## Anoxia versus normoxia in mouse NIH 3T3 fibroblasts in soft 3D collagen

Mouse NIH 3T3 fibroblasts embedded in a soft collagen type I gel were kept either without oxygen or at normal oxygen. Loss of oxygen stabilises the transcription factor HIF-1, which switches on genes for glucose uptake, glycolysis, mitophagy and collagen modification.

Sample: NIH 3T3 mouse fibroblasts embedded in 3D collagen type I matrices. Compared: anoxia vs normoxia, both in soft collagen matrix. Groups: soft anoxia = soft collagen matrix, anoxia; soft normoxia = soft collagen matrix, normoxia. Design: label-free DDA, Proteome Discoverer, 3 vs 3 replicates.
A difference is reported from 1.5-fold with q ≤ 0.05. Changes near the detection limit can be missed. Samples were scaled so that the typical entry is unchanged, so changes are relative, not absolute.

Of 4242 proteins tested, 61 were higher and 12 lower in “soft anoxia” than in “soft normoxia”.

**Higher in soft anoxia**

| Symbol | Protein | Factor |
| --- | --- | --- |
| Kdm4b | Lysine-specific demethylase 4B | 15x |
| Trmt10a | tRNA methyltransferase 10 homolog A | 6.8x |
| Fbln2 | Fibulin-2 | 6.5x |
| Bnip3 | BCL2/adenovirus E1B 19 kDa protein-interacting protein 3 | 5.2x |
| Ftl1 | Ferritin light chain 1 | 5.1x |
| Ero1a | ERO1-like protein alpha | 5x |
| Fads3 | Fatty acid desaturase 3 | 4.9x |
| Scd2 | Stearoyl-CoA desaturase 2 | 4.8x |
| Higd1a | HIG1 domain family member 1A, mitochondrial | 4.7x |
| Plod2 | Procollagen-lysine,2-oxoglutarate 5-dioxygenase 2 | 4.4x |
| Slc2a1 | Solute carrier family 2, facilitated glucose transporter member 1 | 3.7x |
| Fth1 | Ferritin heavy chain | 3.6x |
| Slc1a4 | Neutral amino acid transporter A | 3.5x |
| Pfkp | ATP-dependent 6-phosphofructokinase, platelet type | 3.5x |
| Clec2d | C-type lectin domain family 2 member D | 3.4x |
| Sqle | Squalene monooxygenase | 3.3x |
| Nab2 | NGFI-A-binding protein 2 | 3.2x |
| Zftraf1 | Zinc finger TRAF-type-containing protein 1 | 3x |
| Ndrg1 | Protein NDRG1 | 2.9x |
| Imp4 | U3 small nucleolar ribonucleoprotein protein IMP4 | 2.8x |
| Hk2 | Hexokinase-2 | 2.8x |
| Gys1 | Glycogen [starch] synthase, muscle | 2.7x |
| Sc5d | Lathosterol oxidase | 2.7x |
| Alas1 | 5-aminolevulinate synthase, non-specific, mitochondrial | 2.6x |
| Klc1 | Kinesin light chain 1 | 2.5x |
| Fam162a | Protein FAM162A | 2.4x |
| Ccdc43 | Coiled-coil domain-containing protein 43 | 2.3x |
| Ccny | Cyclin-Y | 2.3x |
| Gbe1 | 1,4-alpha-glucan-branching enzyme | 2.3x |
| Hmox1 | Heme oxygenase 1 | 2.3x |
| Nck1 | SH2/SH3 adapter protein Nck1 | 2.2x |
| Acox1 | Peroxisomal acyl-coenzyme A oxidase 1 | 2.2x |
| Fn1 | Fibronectin | 2x |
| P4ha2 | Prolyl 4-hydroxylase subunit alpha-2 | 2x |
| Pgm1 | Phosphoglucomutase-1 | 2x |
| Plod1 | Procollagen-lysine,2-oxoglutarate 5-dioxygenase 1 | 1.9x |
| Cyp51a1 | Lanosterol 14-alpha demethylase | 1.9x |
| Bsg | Basigin | 1.8x |
| Kdm4a | Lysine-specific demethylase 4A | 1.8x |
| Ppat | Amidophosphoribosyltransferase | 1.8x |
| Lox | Protein-lysine 6-oxidase | 1.8x |
| Pfkl | ATP-dependent 6-phosphofructokinase, liver type | 1.8x |
| Ak4 | Adenylate kinase 4, mitochondrial | 1.7x |
| Hk1 | Hexokinase-1 | 1.7x |
| Syn1 | Synapsin-1 | 1.7x |
| Hsd17b7 | 3-keto-steroid reductase/17-beta-hydroxysteroid dehydrogenase 7 | 1.6x |
| Nampt | Nicotinamide phosphoribosyltransferase | 1.6x |
| Dynlrb1 | Dynein light chain roadblock-type 1 | 1.6x |
| Pgam1 | Phosphoglycerate mutase 1 | 1.6x |
| Nfatc1 | Nuclear factor of activated T-cells, cytoplasmic 1 | 1.6x |
| Tpi1 | Triosephosphate isomerase | 1.6x |
| Mvd | Diphosphomevalonate decarboxylase | 1.6x |
| Idi1 | Isopentenyl-diphosphate Delta-isomerase 1 | 1.6x |
| Ndufs1 | NADH-ubiquinone oxidoreductase 75 kDa subunit, mitochondrial | 1.6x |
| Cd109 | CD109 antigen | 1.6x |
| Gapdh | Glyceraldehyde-3-phosphate dehydrogenase | 1.5x |
| Mrpl2 | Large ribosomal subunit protein uL2m | 1.5x |
| Scp2 | Sterol carrier protein 2 | 1.5x |
| Ctsl | Procathepsin L | 1.5x |
| Aldoa | Fructose-bisphosphate aldolase A | 1.5x |
| Ostf1 | Osteoclast-stimulating factor 1 | 1.5x |

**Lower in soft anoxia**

| Gene | Description | Factor |
| --- | --- | --- |
| Ube2j1 | Ubiquitin-conjugating enzyme E2 J1 | 9.1x |
| Fut8 | Alpha-(1,6)-fucosyltransferase | 5.3x |
| Cpox | Oxygen-dependent coproporphyrinogen-III oxidase, mitochondrial | 3.1x |
| Psmb10 | Proteasome subunit beta type-10 | 2.6x |
| Ndufa4 | Cytochrome c oxidase subunit NDUFA4 | 2.4x |
| Reep5 | Receptor expression-enhancing protein 5 | 2x |
| Rab12 | Ras-related protein Rab-12 | 2x |
| C3 | Complement C3 | 1.9x |
| Zwint | Outer kinetochore KNL1 complex subunit ZWINT | 1.8x |
| Gyg1 | Glycogenin-1 | 1.6x |
| Eif4a2 | Eukaryotic initiation factor 4A-II | 1.6x |
| Kpna6 | Importin subunit alpha-7 | 1.6x |

The rise in glucose transporter GLUT1, hexokinase-2, PFKP, adenylate kinase 4, BNIP3, HIGD1A, FAM162A and NDRG1 is a textbook HIF-1 hypoxic programme. Glycogen synthesis enzymes (GYS1, GBE1) and the collagen lysyl hydroxylases PLOD1 and PLOD2 also go up, and NDUFA4 falls, which is consistent with its known hypoxic replacement by NDUFA4L2. Ferritin heavy and light chains increase several-fold, and so does the hypoxia-inducible demethylase KDM4B.